# Drosophila melanogaster Rcd-1 CCR4-NOT transcription complex subunit 9

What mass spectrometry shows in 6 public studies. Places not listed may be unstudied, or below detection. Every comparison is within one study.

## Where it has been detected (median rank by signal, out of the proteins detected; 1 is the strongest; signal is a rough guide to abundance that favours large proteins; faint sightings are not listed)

- S2R+ cells	rank 2100 of 4200 (1 study)
- prepupa	rank 2700 of 6900 (1 study)

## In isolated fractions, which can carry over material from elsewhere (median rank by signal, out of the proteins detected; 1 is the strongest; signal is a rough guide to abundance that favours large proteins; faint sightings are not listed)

- S2 cells, lipid droplets	rank 760 of 4100 (1 study)
- embryo, nucleus	rank 730 of 3600 (1 study)

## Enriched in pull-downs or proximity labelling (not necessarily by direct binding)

- anti-GFP pull-downs from ovaries of transgenic Drosophila melanogaster flies | Hrp48-GFP pull-down vs GFP alone | quantified only in Hrp48 (n=3)
- oligo-dT polyA+ RNA pull-downs from Drosophila S2 cells | UV crosslinked vs non-crosslinked | 12-fold (n=3)